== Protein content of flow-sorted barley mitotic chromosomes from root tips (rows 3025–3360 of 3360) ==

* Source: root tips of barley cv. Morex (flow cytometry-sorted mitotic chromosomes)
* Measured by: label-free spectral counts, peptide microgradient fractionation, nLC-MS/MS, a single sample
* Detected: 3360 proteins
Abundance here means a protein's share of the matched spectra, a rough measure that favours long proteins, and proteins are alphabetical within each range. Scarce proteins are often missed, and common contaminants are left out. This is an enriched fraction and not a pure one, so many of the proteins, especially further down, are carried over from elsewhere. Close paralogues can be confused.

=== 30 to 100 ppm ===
Id,Description
A0A287FRH3,Signal peptidase I
A0A287FWV2,Uncharacterized protein
A0A287FWX2,Uncharacterized protein
A0A287FZJ3,Uncharacterized protein
A0A287GF91,Glutamine amidotransferase type-1 domain-containing protein
A0A287GF92,Glutamine amidotransferase type-1 domain-containing protein
A0A287GF94,Glutamine amidotransferase type-1 domain-containing protein
A0A287GFA4,Glutamine amidotransferase type-1 domain-containing protein
A0A287HG18,Peroxidase
A0A287HG22,Peroxidase
A0A287LPL5,Peroxidase
A0A287NP68,Uncharacterized protein
A0A287NZR0,Macro domain-containing protein
A0A287PVP4,RNB domain-containing protein
A0A287PVQ1,Uncharacterized protein
A0A287PVS0,Uncharacterized protein
A0A287QU13,Uncharacterized protein
A0A287SIM1,Uncharacterized protein
A0A287SIN8,COPIIcoated_ERV domain-containing protein
A0A287TEF2,SWIB domain-containing protein
A0A287V238,Peroxidase
A0A287V2G6,Peroxidase
A0A287V2I1,Peroxidase
A0A287V7P9,Uncharacterized protein
A0A287V7T6,Uncharacterized protein
LOC123401503,"4-hydroxy-3-methylbut-2-en-1-yl diphosphate synthase (ferredoxin), chloroplastic"
LOC123448292,Predicted protein
LOC123452557,Predicted protein
M0UXL2,Uncharacterized protein
M0UYH0,Peroxidase
M0YWR6,Glutamine amidotransferase type-1 domain-containing protein
M0Z5I3,Signal peptidase I

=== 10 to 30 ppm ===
Gene or accession,Protein
A0A287E555,Uncharacterized protein
A0A287E6G4,PHB domain-containing protein
A0A287EAC7,Uncharacterized protein
A0A287EAH5,Uncharacterized protein
A0A287EC78,Cellulose synthase
A0A287EWW5,Tubulin gamma chain
A0A287EZA0,Cellulose synthase
A0A287EZA9,Cellulose synthase
A0A287F0C2,Phosphotransferase
A0A287F0D5,Phosphotransferase
A0A287F807,Uncharacterized protein
A0A287FF47,Uncharacterized protein
A0A287FF51,Uncharacterized protein
A0A287FF63,Uncharacterized protein
A0A287FF73,Uncharacterized protein
A0A287FKU6,Uncharacterized protein
A0A287FVM2,Cation-transporting ATPase
A0A287FVM4,Cation-transporting ATPase
A0A287FVN5,Cation-transporting ATPase
A0A287FVN6,Cation-transporting ATPase
A0A287FVN8,Cation-transporting ATPase
A0A287FVP0,Cation-transporting ATPase
A0A287FVP3,Cation-transporting ATPase
A0A287FVQ1,Cation-transporting ATPase
A0A287G2C9,Uncharacterized protein
A0A287G2D9,Predicted protein
A0A287GAM8,Uncharacterized protein
A0A287GAN0,Uncharacterized protein
A0A287GMA9,SAC domain-containing protein
A0A287GMB4,SAC domain-containing protein
A0A287GMC3,SAC domain-containing protein
A0A287GME0,SAC domain-containing protein
A0A287GME6,SAC domain-containing protein
A0A287GMF0,SAC domain-containing protein
A0A287GMF6,SAC domain-containing protein
A0A287GMG3,SAC domain-containing protein
A0A287GMG8,SAC domain-containing protein
A0A287GTQ7,Protein kinase domain-containing protein
A0A287GTW9,Protein kinase domain-containing protein
A0A287GTX5,Protein kinase domain-containing protein
A0A287H6J0,CP-type G domain-containing protein
A0A287H6K1,CP-type G domain-containing protein
A0A287H6Q6,CP-type G domain-containing protein
A0A287H6R0,CP-type G domain-containing protein
A0A287H6S9,CP-type G domain-containing protein
A0A287H6T4,CP-type G domain-containing protein
A0A287HCL4,Peptidase A1 domain-containing protein
A0A287HCS8,Peptidase A1 domain-containing protein
A0A287HHG7,Helicase C-terminal domain-containing protein
A0A287HHS4,DSHCT domain-containing protein
A0A287HHT2,rRNA_proc-arch domain-containing protein
A0A287HHU1,DSHCT domain-containing protein
A0A287HHW2,Uncharacterized protein
A0A287HHX2,Uncharacterized protein
A0A287HHY6,Uncharacterized protein
A0A287HKF3,3-oxoacyl-[acyl-carrier-protein] synthase
A0A287HKF6,PKS_KS domain-containing protein
A0A287HP97,SUMO-activating enzyme subunit
A0A287HPI3,SUMO-activating enzyme subunit
A0A287HPI7,SUMO-activating enzyme subunit
A0A287HPI8,SUMO-activating enzyme subunit
A0A287HPJ0,SUMO-activating enzyme subunit
A0A287HPJ2,SUMO-activating enzyme subunit
A0A287HXU2,PPM-type phosphatase domain-containing protein
A0A287HY50,PPM-type phosphatase domain-containing protein
A0A287IGI5,Alba domain-containing protein
A0A287IGK7,Alba domain-containing protein
A0A287IGP5,Alba domain-containing protein
A0A287IGP6,Alba domain-containing protein
A0A287IGQ8,Alba domain-containing protein
A0A287ISF6,Uncharacterized protein
A0A287ISI5,Uncharacterized protein
A0A287ISI9,Uncharacterized protein
A0A287ISK2,Uncharacterized protein
A0A287IVT9,Knot1 domain-containing protein
A0A287IVV9,Knot1 domain-containing protein
A0A287IVY9,Knot1 domain-containing protein
A0A287J8K0,Uncharacterized protein
A0A287J8K5,Uncharacterized protein
A0A287J8L2,Uncharacterized protein
A0A287J8Q8,Uncharacterized protein
A0A287J8U1,Uncharacterized protein
A0A287J8Y2,Uncharacterized protein
A0A287JBX4,Uncharacterized protein
A0A287JBY0,Uncharacterized protein
A0A287JBY6,Uncharacterized protein
A0A287JBZ0,Uncharacterized protein
A0A287JC59,Uncharacterized protein
A0A287JC63,Uncharacterized protein
A0A287JC64,Uncharacterized protein
A0A287JC69,Uncharacterized protein
A0A287JCA0,Uncharacterized protein
A0A287JCA5,Uncharacterized protein
A0A287JFZ1,PPM-type phosphatase domain-containing protein
A0A287JG06,PPM-type phosphatase domain-containing protein
A0A287JG10,PPM-type phosphatase domain-containing protein
A0A287JV63,Uncharacterized protein
A0A287JV67,Uncharacterized protein
A0A287JV81,Uncharacterized protein
A0A287KS99,Peroxidase
A0A287KSB8,Peroxidase
A0A287KUK2,PCI domain-containing protein
A0A287KUK4,PCI domain-containing protein
A0A287KUL1,PCI domain-containing protein
A0A287KUL2,PCI domain-containing protein
A0A287KUL5,PCI domain-containing protein
A0A287L777,Malate dehydrogenase
A0A287L779,Malate dehydrogenase
A0A287L780,Malate dehydrogenase
A0A287L784,Malate dehydrogenase
A0A287L785,Malate dehydrogenase
A0A287L787,Malate dehydrogenase
A0A287LLH5,Uncharacterized protein
A0A287LLI6,Uncharacterized protein
A0A287LUP5,Uncharacterized protein
A0A287LUP8,Uncharacterized protein
A0A287LUR2,Uncharacterized protein
A0A287LUR9,Uncharacterized protein
A0A287MPX7,Uncharacterized protein
A0A287NB27,Uncharacterized protein
A0A287NB64,Uncharacterized protein
A0A287NB88,Uncharacterized protein
A0A287NFB7,Uncharacterized protein
A0A287NFD3,Uncharacterized protein
A0A287NFD8,Uncharacterized protein
A0A287NFE3,Uncharacterized protein
A0A287NFP6,Uncharacterized protein
A0A287NMU1,SOR_SNZ domain-containing protein
A0A287NRE4,AAA domain-containing protein
A0A287NRG2,AAA domain-containing protein
A0A287NRS9,AAA domain-containing protein
A0A287NRU0,AAA domain-containing protein
A0A287NU48,U2 snRNP auxiliary factor large subunit
A0A287P3X4,WD_REPEATS_REGION domain-containing protein
A0A287P3Y0,WD_REPEATS_REGION domain-containing protein
A0A287P559,WD_REPEATS_REGION domain-containing protein
A0A287PCV9,Uncharacterized protein
A0A287PCY8,Uncharacterized protein
A0A287PD17,Uncharacterized protein
A0A287PDC0,Uncharacterized protein
A0A287Q396,AP-2 complex subunit alpha
A0A287Q3A2,AP-2 complex subunit alpha
A0A287Q3A3,AP-2 complex subunit alpha
A0A287Q3A6,AP-2 complex subunit alpha
A0A287Q3B2,AP-2 complex subunit alpha
A0A287Q3B4,AP-2 complex subunit alpha
A0A287Q3B5,AP-2 complex subunit alpha
A0A287Q3B6,AP-2 complex subunit alpha
A0A287Q3J3,AP-2 complex subunit alpha
A0A287Q3J8,AP-2 complex subunit alpha
A0A287Q408,AP-2 complex subunit alpha
A0A287Q415,AP-2 complex subunit alpha
A0A287QBI1,Uncharacterized protein
A0A287QTR9,FAS1 domain-containing protein
A0A287QU45,FAS1 domain-containing protein
A0A287QUA0,FAS1 domain-containing protein
A0A287QXG4,Uncharacterized protein
A0A287QXH4,Uncharacterized protein
A0A287QXH8,Uncharacterized protein
A0A287QXI1,Uncharacterized protein
A0A287QXI3,Uncharacterized protein
A0A287QXJ3,Uncharacterized protein
A0A287QXN6,Uncharacterized protein
A0A287QXP1,AMP-binding domain-containing protein
A0A287QXQ2,Uncharacterized protein
A0A287QXQ8,AMP-binding domain-containing protein
A0A287QXR2,AMP-binding domain-containing protein
A0A287QXS3,Uncharacterized protein
A0A287QXW9,Uncharacterized protein
A0A287QXX5,Uncharacterized protein
A0A287QXY0,Uncharacterized protein
A0A287RE51,Uncharacterized protein
A0A287REB0,Uncharacterized protein
A0A287RMM0,PKS_ER domain-containing protein
A0A287RMY2,PKS_ER domain-containing protein
A0A287RN20,PKS_ER domain-containing protein
A0A287RN30,PKS_ER domain-containing protein
A0A287RU99,FAS1 domain-containing protein
A0A287RUD8,Uncharacterized protein
A0A287S2E2,Alba domain-containing protein
A0A287S2E6,Alba domain-containing protein
A0A287S2F5,Alba domain-containing protein
A0A287S2H8,Alba domain-containing protein
A0A287S2I3,Alba domain-containing protein
A0A287S2I8,Alba domain-containing protein
A0A287S2J1,Alba domain-containing protein
A0A287S2K1,Alba domain-containing protein
A0A287S2K8,Alba domain-containing protein
A0A287S2Q6,Alba domain-containing protein
A0A287S2S1,Alba domain-containing protein
A0A287S2S6,Alba domain-containing protein
A0A287SBN5,tRNA (guanine-N(7)-)-methyltransferase non-catalytic subunit
A0A287SBQ5,tRNA (guanine-N(7)-)-methyltransferase non-catalytic subunit
A0A287SBU3,tRNA (guanine-N(7)-)-methyltransferase non-catalytic subunit
A0A287SHZ5,OTU domain-containing protein
A0A287SI01,Inosine-5'-monophosphate dehydrogenase
A0A287SI37,OTU domain-containing protein
A0A287SI77,Uncharacterized protein
A0A287SID9,AP complex subunit sigma
A0A287SII1,AP complex subunit sigma
A0A287SIN3,AP complex subunit sigma
A0A287SM76,Diphosphomevalonate decarboxylase
A0A287SZE1,Uncharacterized protein
A0A287SZH2,Uncharacterized protein
A0A287SZJ5,Uncharacterized protein
A0A287TDK1,Aconitase domain-containing protein
A0A287TDV5,Aconitase domain-containing protein
A0A287TDV8,Aconitase domain-containing protein
A0A287TYG6,Histone deacetylase
A0A287TYH0,Histone deacetylase
A0A287TYN8,Histone deacetylase
A0A287TYP3,Histone deacetylase
A0A287TYP5,Histone deacetylase
A0A287TZB8,Histone deacetylase
A0A287TZC3,Histone deacetylase
A0A287UBL8,ATP-dependent Clp protease proteolytic subunit
A0A287UBM0,ATP-dependent Clp protease proteolytic subunit
A0A287UBS7,ATP-dependent Clp protease proteolytic subunit
A0A287UBV1,ATP-dependent Clp protease proteolytic subunit
A0A287UBV4,ATP-dependent Clp protease proteolytic subunit
A0A287UBV8,ATP-dependent Clp protease proteolytic subunit
A0A287UC85,ATP-dependent Clp protease proteolytic subunit
A0A287UC90,ATP-dependent Clp protease proteolytic subunit
A0A287UKC3,Rab-GAP TBC domain-containing protein
A0A287UKD7,Rab-GAP TBC domain-containing protein
A0A287UKE5,Rab-GAP TBC domain-containing protein
A0A287UKE9,Rab-GAP TBC domain-containing protein
A0A287V7H2,Methyltransf_2 domain-containing protein
A0A287V7T9,Methyltransf_2 domain-containing protein
A0A287VB42,Uncharacterized protein
A0A287VBB2,Uncharacterized protein
A0A287VBC4,Uncharacterized protein
A0A287VHK6,Uncharacterized protein
A0A287VHP6,Uncharacterized protein
A0A287VHQ1,Uncharacterized protein
A0A287W764,Cnd3 domain-containing protein
A0A287W773,Cnd3 domain-containing protein
A0A287W7C2,Cnd3 domain-containing protein
A0A287W7E6,Cnd3 domain-containing protein
A0A287W817,Cnd3 domain-containing protein
A0A287WAV9,Uncharacterized protein
A0A287WL41,Uncharacterized protein
A0A287WWA1,Aha1_N domain-containing protein
A0A287XDS5,Ribose-phosphate pyrophosphokinase
A0A287XDT2,Ribose-phosphate pyrophosphokinase
A0A287XDV1,Ribose-phosphate pyrophosphokinase
A0A287XDV5,Pribosyltran_N domain-containing protein
A0A287XDV9,Ribose-phosphate pyrophosphokinase
A0A287XDZ2,Pribosyltran_N domain-containing protein
A0A287XE19,Pribosyltran_N domain-containing protein
A0A287XE25,Ribose-phosphate pyrophosphokinase
A0A287XE26,Ribose-phosphate pyrophosphokinase
A0A287XYU7,Uncharacterized protein
eIF4E,Eukaryotic translation initiation factor 4E-1
F2DNZ5,Predicted protein
J7GHS0,Fructan-fructan 1-fructosyltransferase
LOC123395936,Annexin
LOC123398822,TPR_REGION domain-containing protein
LOC123401703,Fiber protein Fb15
LOC123402944,Histone deacetylase
LOC123408793,ribose-phosphate diphosphokinase
LOC123409676,Predicted protein
LOC123410229,tricin synthase
LOC123410426,Uncharacterized protein
LOC123413342,Serine-threonine kinase receptor-associated protein
LOC123425158,Uncharacterized protein
LOC123426723,Alba domain-containing protein
LOC123426920,Cellulose synthase
LOC123427406,Abhydrolase_3 domain-containing protein
LOC123428064,PPM-type phosphatase domain-containing protein
LOC123430999,Predicted protein
LOC123434210,SH3 domain-containing protein
LOC123441704,Cation-transporting ATPase
LOC123443452,Peroxidase
LOC123443541,COP9 signalosome complex subunit 2
LOC123444469,Predicted protein
LOC123447813,ER membrane protein complex subunit 10
LOC123448224,pyridoxal 5'-phosphate synthase (glutamine hydrolyzing)
LOC123449210,3''-deamino-3''-oxonicotianamine reductase
M0UDP2,Uncharacterized protein
M0UDP3,Uncharacterized protein
M0UDP4,Uncharacterized protein
M0UFT6,Inosine-5'-monophosphate dehydrogenase
M0UHS9,Uncharacterized protein
M0UHT3,DSHCT domain-containing protein
M0UKZ0,Uncharacterized protein
M0WLG2,AP-2 complex subunit alpha
M0X252,Alba domain-containing protein
M0X3C4,Uncharacterized protein
M0X7U6,Uncharacterized protein
M0X8J7,Phosphotransferase
M0XAL2,AP complex subunit sigma
M0XAP1,Uncharacterized protein
M0XD84,Malate dehydrogenase
M0XD85,Malate dehydrogenase
M0XGR0,Uncharacterized protein
M0XGR1,Uncharacterized protein
M0XJ98,Uncharacterized protein
M0XJ99,Uncharacterized protein
M0XP47,tRNA (guanine-N(7)-)-methyltransferase non-catalytic subunit
M0XT32,Diphosphomevalonate decarboxylase
M0XXR9,Uncharacterized protein
M0YJ38,PCI domain-containing protein
M0YU86,Peroxidase